## B3glct Beta 3-glucosyltransferase, Rattus norvegicus

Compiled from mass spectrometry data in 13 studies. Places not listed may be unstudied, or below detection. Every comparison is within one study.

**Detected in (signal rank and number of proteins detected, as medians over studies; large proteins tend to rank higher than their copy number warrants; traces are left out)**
  bone marrow mesenchymal stromal cells  #1800 of 7300 (1 study)
  RCS cells  #1400 of 3400 (1 study)
  Sertoli cells  #1800 of 4400 (1 study)
  neurointermediate lobe of pituitary  #3300 of 7400 (2 studies)
  spinal cord  #3500 of 7100 (1 study)
  frontal cortex  #3600 of 6700 (1 study)
  heart  #3800 of 6500 (2 studies, 3600 to 4000)
  glomerulus  #4200 of 6200 (1 study)
  hippocampus  #5200 of 8500 (2 studies, 5100 to 5400)

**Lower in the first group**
  angiotumoroids of primary rat breast tumor cells co-cultured with adipose-derived microvascular fragments in low-attachment culture vs spheroids of primary rat breast tumor cells grown in low-attachment culture | angiotumoroid (tumor cells plus microvascular fragments) vs tumor cell spheroid | 2.9-fold (n=4)
  angiotumoroids of primary rat breast tumor cells co-cultured with adipose-derived microvascular fragments in low-attachment culture vs spheroids of rat adipose-derived microvascular fragments grown in low-attachment culture | angiotumoroid (tumor cells plus microvascular fragments) vs microvascular fragment spheroid | 1.6-fold (n=4)